# C4B63_40g130 – CCDC81 HU domain-containing protein in Trypanosoma cruzi

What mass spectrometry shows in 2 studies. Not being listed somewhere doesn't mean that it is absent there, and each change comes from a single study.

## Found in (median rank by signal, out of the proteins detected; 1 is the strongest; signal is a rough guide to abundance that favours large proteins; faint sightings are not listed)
• cultured cells — #1200 of 3200 (1 study)
• trypomastigotes — #1200 of 2300 (1 study)
• cultured cells (Trypanosoma cruzi with Rattus norvegicus) — #1600 of 3100 (1 study)

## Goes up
• metacyclic trypomastigotes vs epimastigotes, in Trypanosoma cruzi Sylvio X10 metacyclic trypomastigotes purified from culture vs Trypanosoma cruzi Sylvio X10 epimastigotes from axenic culture: 3x (n=4)
• cell-derived trypomastigotes vs epimastigotes, in Trypanosoma cruzi Sylvio X10 cell culture-derived trypomastigotes from infected H9-C2 cardiomyocyte cultures vs Trypanosoma cruzi Sylvio X10 epimastigotes from axenic culture: 1.5x (n=4)